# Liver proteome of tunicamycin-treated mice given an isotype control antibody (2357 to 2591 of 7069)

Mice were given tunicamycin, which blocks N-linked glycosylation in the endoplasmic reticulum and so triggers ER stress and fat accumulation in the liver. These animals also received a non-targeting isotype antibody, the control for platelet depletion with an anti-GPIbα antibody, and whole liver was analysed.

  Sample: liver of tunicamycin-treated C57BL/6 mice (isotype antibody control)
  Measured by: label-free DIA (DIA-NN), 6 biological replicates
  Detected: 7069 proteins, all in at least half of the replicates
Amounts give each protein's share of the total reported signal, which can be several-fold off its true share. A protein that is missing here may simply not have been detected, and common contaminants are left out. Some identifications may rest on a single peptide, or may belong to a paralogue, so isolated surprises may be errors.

2357. Stx5 Syntaxin-5  45 ppm
2358. Casp6 Caspase-6  45 ppm
2359. Hmbs Porphobilinogen deaminase  45 ppm
2360. Man2b2 Epididymis-specific alpha-mannosidase  45 ppm
2361. Mrpl1 Large ribosomal subunit protein uL1m  44 ppm
2362. Sel1l Protein sel-1 homolog 1  44 ppm
2363. Srsf4 Serine/arginine-rich splicing factor 4  44 ppm
2364. Yars2 Tyrosine--tRNA ligase, mitochondrial  44 ppm
2365. Map2k2 Dual specificity mitogen-activated protein kinase kinase 2  44 ppm
2366. Mov10 Putative helicase MOV-10  44 ppm
2367. Pxdn Peroxidasin homolog  44 ppm
2368. Bccip BRCA2 and CDKN1A-interacting protein  44 ppm
2369. Rheb GTP-binding protein Rheb  44 ppm
2370. Cutc Copper homeostasis protein cutC homolog  44 ppm
2371. Parp1 Poly [ADP-ribose] polymerase 1  44 ppm
2372. Pcmtd1 Protein-L-isoaspartate O-methyltransferase domain-containing protein 1  44 ppm
2373. Numb Protein numb homolog  44 ppm
2374. Mocos Molybdenum cofactor sulfurase  44 ppm
2375. Tagln3/Tagln2 Transgelin-3  44 ppm
2376. Usp47 Ubiquitin carboxyl-terminal hydrolase 47  44 ppm
2377. Cda Cytidine deaminase  44 ppm
2378. Slc22a1 Solute carrier family 22 member 1  44 ppm
2379. Rilp Rab-interacting lysosomal protein  44 ppm
2380. Mtch1 Mitochondrial carrier homolog 1  44 ppm
2381. Nop58 Nucleolar protein 58  44 ppm
2382. Agpat4 1-acyl-sn-glycerol-3-phosphate acyltransferase delta  44 ppm
2383. Pon2 Serum paraoxonase/arylesterase 2  44 ppm
2384. Cdc5l Cell division cycle 5-like protein  44 ppm
2385. Mcts2/Mcts1 Malignant T-cell-amplified sequence 2  44 ppm
2386. Stat3 Signal transducer and activator of transcription 3  44 ppm
2387. Ilf3 Interleukin enhancer-binding factor 3  43 ppm
2388. Arfgap1 ADP-ribosylation factor GTPase-activating protein 1  43 ppm
2389. Aurka Aurora kinase A  43 ppm
2390. Ush1c Harmonin  43 ppm
2391. Sart3 Spliceosome associated factor 3, U4/U6 recycling protein  43 ppm
2392. Oxa1l Mitochondrial inner membrane protein OXA1L  43 ppm
2393. Cul4a Cullin-4A  43 ppm
2394. Chmp2b Charged multivesicular body protein 2b  43 ppm
2395. Rnf181 E3 ubiquitin-protein ligase RNF181  43 ppm
2396. Dcakd Dephospho-CoA kinase domain-containing protein  43 ppm
2397. Ggact Gamma-glutamylaminecyclotransferase  43 ppm
2398. Cryl1 Lambda-crystallin homolog  43 ppm
2399. Necap1 Adaptin ear-binding coat-associated protein 1  43 ppm
2400. Mrpl44 Large ribosomal subunit protein mL44  43 ppm
2401. Sorbs2 Sorbin and SH3 domain-containing protein 2  43 ppm
2402. Fam98a Protein FAM98A  43 ppm
2403. Fam210a Protein FAM210A  43 ppm
2404. Apoc4 Apolipoprotein C-IV  43 ppm
2405. Helq Helicase POLQ-like  43 ppm
2406. Tpk1 Thiamine pyrophosphokinase 1  43 ppm
2407. Mapk3 Mitogen-activated protein kinase 3  43 ppm
2408. Emc8 ER membrane protein complex subunit 8  43 ppm
2409. Tcerg1 Transcription elongation regulator 1  43 ppm
2410. Erlin2 Erlin-2  43 ppm
2411. Alcam CD166 antigen  43 ppm
2412. Isyna1 Inositol-3-phosphate synthase 1  43 ppm
2413. Afg3l1 Mitochondrial inner membrane m-AAA protease component AFG3L1  43 ppm
2414. Fdx2 Ferredoxin-2, mitochondrial  43 ppm
2415. Rab4a Ras-related protein Rab-4A  43 ppm
2416. Cep131 Centrosomal protein of 131 kDa  43 ppm
2417. Arglu1 Arginine and glutamate-rich protein 1  43 ppm
2418. Tom1 Target of Myb1 membrane trafficking protein  42 ppm
2419. Wfs1 Wolframin  42 ppm
2420. Lars2 Probable leucine--tRNA ligase, mitochondrial  42 ppm
2421. Abcc2 ATP-binding cassette sub-family C member 2  42 ppm
2422. Setd3 Actin-histidine N-methyltransferase  42 ppm
2423. Mob1b/Mob1a MOB kinase activator 1B  42 ppm
2424. Pts 6-pyruvoyl tetrahydrobiopterin synthase  42 ppm
2425. Csk Tyrosine-protein kinase CSK  42 ppm
2426. Nceh1 Neutral cholesterol ester hydrolase 1  42 ppm
2427. Hnrnpul1 Heterogeneous nuclear ribonucleoprotein U-like protein 1  42 ppm
2428. Anxa1 Annexin A1  42 ppm
2429. Arhgap1 Rho GTPase-activating protein 1  42 ppm
2430. Abcg2 Broad substrate specificity ATP-binding cassette transporter ABCG2  42 ppm
2431. Lclat1 Lysocardiolipin acyltransferase 1  42 ppm
2432. Mylk4 Myosin light chain kinase family member 4  42 ppm
2433. Ipo4 Importin-4  42 ppm
2434. Hs1bp3 HCLS1-binding protein 3  42 ppm
2435. Rhog Rho-related GTP-binding protein RhoG  42 ppm
2436. Nadsyn1 Glutamine-dependent NAD(+) synthetase  42 ppm
2437. Ankrd13a Ankyrin repeat domain-containing protein 13A  42 ppm
2438. Palmd Palmdelphin  42 ppm
2439. Hamp2/Hamp Hepcidin-2  42 ppm
2440. Man2c1 Alpha-mannosidase 2C1  42 ppm
2441. Nhlrc2 NHL repeat-containing protein 2  42 ppm
2442. Ptpn6 Tyrosine-protein phosphatase non-receptor type 6  42 ppm
2443. Ppp3ca Protein phosphatase 3 catalytic subunit alpha  42 ppm
2444. Slc25a17 Peroxisomal membrane protein PMP34  42 ppm
2445. Cnpy3 Protein canopy homolog 3  42 ppm
2446. Flad1 FAD synthase  42 ppm
2447. Ppp6r3 Serine/threonine-protein phosphatase 6 regulatory subunit 3  42 ppm
2448. Cldn3 Claudin-3  42 ppm
2449. Msrb1 Methionine-R-sulfoxide reductase B1  42 ppm
2450. Ergic1 Endoplasmic reticulum-Golgi intermediate compartment protein 1  42 ppm
2451. Surf1 Surfeit locus protein 1  42 ppm
2452. Pgghg Protein-glucosylgalactosylhydroxylysine glucosidase  42 ppm
2453. Tbcel Tubulin-specific chaperone cofactor E-like protein  42 ppm
2454. Vnn1 Pantetheinase  41 ppm
2455. Alg5 Dolichyl-phosphate beta-glucosyltransferase  41 ppm
2456. Rnmt mRNA cap guanine-N(7) methyltransferase  41 ppm
2457. Pla2g15 Lysosomal phospholipase A and acyltransferase  41 ppm
2458. Wdr77 Methylosome protein WDR77  41 ppm
2459. F11r Junctional adhesion molecule A  41 ppm
2460. Cyfip2/Cyfip1 Cytoplasmic FMR1-interacting protein 2  41 ppm
2461. Iscu Iron-sulfur cluster assembly enzyme ISCU  41 ppm
2462. Mrps14 Small ribosomal subunit protein uS14m  41 ppm
2463. Dnajc5 DnaJ homolog subfamily C member 5  41 ppm
2464. Ado 2-aminoethanethiol dioxygenase  41 ppm
2465. Pcna Proliferating cell nuclear antigen  41 ppm
2466. Cmas N-acylneuraminate cytidylyltransferase  41 ppm
2467. Asns Asparagine synthetase [glutamine-hydrolyzing]  41 ppm
2468. Clns1a Methylosome subunit pICln  41 ppm
2469. Nop2 28S rRNA (cytosine-C(5))-methyltransferase  41 ppm
2470. Mrps28 Small ribosomal subunit protein bS1m  41 ppm
2471. Bag6 Large proline-rich protein BAG6  41 ppm
2472. Cfdp1 Craniofacial development protein 1  41 ppm
2473. Mrpl17 Large ribosomal subunit protein bL17m  41 ppm
2474. Acbd3 Golgi resident protein GCP60  41 ppm
2475. Ormdl1/Ormdl2 ORM1-like protein 1  41 ppm
2476. Lims1 LIM and senescent cell antigen-like-containing domain protein 1  41 ppm
2477. Mrpl48 Large ribosomal subunit protein mL48  41 ppm
2478. Wwp1 NEDD4-like E3 ubiquitin-protein ligase WWP1  41 ppm
2479. Ppp4c Serine/threonine-protein phosphatase 4 catalytic subunit  41 ppm
2480. Mpi Mannose-6-phosphate isomerase  41 ppm
2481. Prkar1a cAMP-dependent protein kinase type I-alpha regulatory subunit  41 ppm
2482. Abca7 ATP-binding cassette sub-family A member 7  41 ppm
2483. Ddx3y/Ddx3x ATP-dependent RNA helicase DDX3Y  41 ppm
2484. Ube3a Ubiquitin-protein ligase E3A  41 ppm
2485. Atp11a/Atp11b/Atp11c Phospholipid-transporting ATPase IH  41 ppm
2486. Elac2 Zinc phosphodiesterase ELAC protein 2  41 ppm
2487. Pin4 Peptidyl-prolyl cis-trans isomerase NIMA-interacting 4  40 ppm
2488. Cops8 COP9 signalosome complex subunit 8  40 ppm
2489. Bche Cholinesterase  40 ppm
2490. Ppp1r12a Protein phosphatase 1 regulatory subunit 12A  40 ppm
2491. Dtymk Thymidylate kinase  40 ppm
2492. Faf1 FAS-associated factor 1  40 ppm
2493. Skic8 Superkiller complex protein 8  40 ppm
2494. Arfgap3 ADP-ribosylation factor GTPase-activating protein 3  40 ppm
2495. Vps36 Vacuolar protein-sorting-associated protein 36  40 ppm
2496. Fxn Frataxin, mitochondrial  40 ppm
2497. Flii Protein flightless-1 homolog  40 ppm
2498. Serpind1 Heparin cofactor 2  40 ppm
2499. Abcb8 Mitochondrial potassium channel ATP-binding subunit  40 ppm
2500. Emc4 ER membrane protein complex subunit 4  40 ppm
2501. Cnot1 CCR4-NOT transcription complex subunit 1  40 ppm
2502. Fam210b Protein FAM210B, mitochondrial  40 ppm
2503. Nmi N-myc-interactor  40 ppm
2504. Tmem70 Transmembrane protein 70, mitochondrial  40 ppm
2505. Pcyt1a Choline-phosphate cytidylyltransferase A  40 ppm
2506. Rtn4ip1 NAD(P)H oxidoreductase RTN4IP1, mitochondrial  40 ppm
2507. Syap1 Synapse-associated protein 1  40 ppm
2508. Mrpl38 Large ribosomal subunit protein mL38  40 ppm
2509. Selenof Selenoprotein F  40 ppm
2510. Htatsf1 17S U2 SnRNP complex component HTATSF1  40 ppm
2511. Ubac2 Ubiquitin-associated domain-containing protein 2  40 ppm
2512. Kif1c/Kif1b Kinesin-like protein KIF1C  40 ppm
2513. Ddx42 ATP-dependent RNA helicase DDX42  40 ppm
2514. Dcun1d2/Dcun1d1 DCN1-like protein 2  40 ppm
2515. Ctsf Cathepsin F  40 ppm
2516. Pggt1b Geranylgeranyl transferase type-1 subunit beta  40 ppm
2517. Ilkap Integrin-linked kinase-associated serine/threonine phosphatase 2C  40 ppm
2518. Ctbp1 C-terminal-binding protein 1  39 ppm
2519. Cfd Complement factor D  39 ppm
2520. Nudt2 Bis(5'-nucleosyl)-tetraphosphatase [asymmetrical]  39 ppm
2521. Erc1 ELKS/Rab6-interacting/CAST family member 1  39 ppm
2522. Fam3c Protein FAM3C  39 ppm
2523. Lmf2 Lipase maturation factor 2  39 ppm
2524. C8b Complement component C8 beta chain  39 ppm
2525. Scarb1 Scavenger receptor class B member 1  39 ppm
2526. Mtrex Exosome RNA helicase MTR4  39 ppm
2527. Sh3pxd2b SH3 and PX domain-containing protein 2B  39 ppm
2528. P01631 Ig kappa chain V-II region 26-10  39 ppm
2529. Arih1 E3 ubiquitin-protein ligase ARIH1  39 ppm
2530. Sphk2 Sphingosine kinase 2  39 ppm
2531. Dnajc8 DnaJ homolog subfamily C member 8  39 ppm
2532. Ankfy1 Rabankyrin-5  39 ppm
2533. Elovl5 Very long chain fatty acid elongase 5  39 ppm
2534. Ecm1 Extracellular matrix protein 1  39 ppm
2535. Pdcd10 Programmed cell death protein 10  39 ppm
2536. Akap1 A-kinase anchor protein 1, mitochondrial  39 ppm
2537. Engase Cytosolic endo-beta-N-acetylglucosaminidase  39 ppm
2538. Huwe1 E3 ubiquitin-protein ligase HUWE1  39 ppm
2539. Mrpl45 Large ribosomal subunit protein mL45  39 ppm
2540. Smap2 Stromal membrane-associated protein 2  39 ppm
2541. Tmem135 Transmembrane protein 135  39 ppm
2542. Tbl2 Transducin beta-like protein 2  39 ppm
2543. Lcat Phosphatidylcholine-sterol acyltransferase  39 ppm
2544. Nubp2 Cytosolic Fe-S cluster assembly factor NUBP2  39 ppm
2545. Ppip5k2 Inositol hexakisphosphate and diphosphoinositol-pentakisphosphate kinase 2  38 ppm
2546. Actl6a Actin-like protein 6A  38 ppm
2547. Tns1/Tns3/Tns2 Tensin-1  38 ppm
2548. Abcb11 Bile salt export pump  38 ppm
2549. Rragc Ras-related GTP-binding protein C  38 ppm
2550. Tmem41b Transmembrane protein 41B  38 ppm
2551. Mcu Calcium uniporter protein, mitochondrial  38 ppm
2552. Lsm3 U6 snRNA-associated Sm-like protein LSm3  38 ppm
2553. Gltpd2 Glycolipid transfer protein domain-containing protein 2  38 ppm
2554. Hcls1 Hematopoietic lineage cell-specific protein  38 ppm
2555. Reep5 Receptor expression-enhancing protein 5  38 ppm
2556. Parl Presenilin-associated rhomboid-like protein, mitochondrial  38 ppm
2557. Lamtor1 Ragulator complex protein LAMTOR1  38 ppm
2558. Afm Afamin  38 ppm
2559. Emc7 Endoplasmic reticulum membrane protein complex subunit 7  38 ppm
2560. Yme1l1 ATP-dependent zinc metalloprotease YME1L1  38 ppm
2561. Ccdc22 Coiled-coil domain-containing protein 22  38 ppm
2562. Ndufb7 NADH dehydrogenase [ubiquinone] 1 beta subcomplex subunit 7  38 ppm
2563. Luc7l3 Luc7-like protein 3  38 ppm
2564. Fitm2 Acyl-coenzyme A diphosphatase FITM2  38 ppm
2565. Mtif2 Translation initiation factor IF-2, mitochondrial  38 ppm
2566. Rras Ras-related protein R-Ras  38 ppm
2567. Plxnb2 Plexin-B2  38 ppm
2568. Pld3 5'-3' exonuclease PLD3  38 ppm
2569. Casp8 Caspase-8  38 ppm
2570. Cfb Complement factor B  38 ppm
2571. Ccdc51 Mitochondrial potassium channel  38 ppm
2572. Snw1 SNW domain-containing protein 1  38 ppm
2573. Apoh Beta-2-glycoprotein 1  38 ppm
2574. Trmt5 tRNA (guanine(37)-N(1))-methyltransferase  38 ppm
2575. Mrps7 Small ribosomal subunit protein uS7m  38 ppm
2576. Zyx Zyxin  38 ppm
2577. Rab3d/Rap1a/Rap1b Ras-related protein Rab-3D  38 ppm
2578. Naa10 N-alpha-acetyltransferase 10  38 ppm
2579. Crip1 Cysteine-rich protein 1  38 ppm
2580. Ap3d1 AP-3 complex subunit delta-1  38 ppm
2581. Kirrel1 Kin of IRRE-like protein 1  38 ppm
2582. Tspo Translocator protein  38 ppm
2583. Arhgdib Rho GDP-dissociation inhibitor 2  38 ppm
2584. Coq4 Ubiquinone biosynthesis protein COQ4 homolog, mitochondrial  38 ppm
2585. Prpf3 U4/U6 small nuclear ribonucleoprotein Prp3  37 ppm
2586. Snap29 Synaptosomal-associated protein 29  37 ppm
2587. Pafah1b3 Platelet-activating factor acetylhydrolase IB subunit alpha1  37 ppm
2588. Kpna4/Kpna3 Importin subunit alpha-3  37 ppm
2589. Snrnp40 U5 small nuclear ribonucleoprotein 40 kDa protein  37 ppm
2590. Commd2 COMM domain-containing protein 2  37 ppm
2591. Letmd1 LETM1 domain-containing protein 1  37 ppm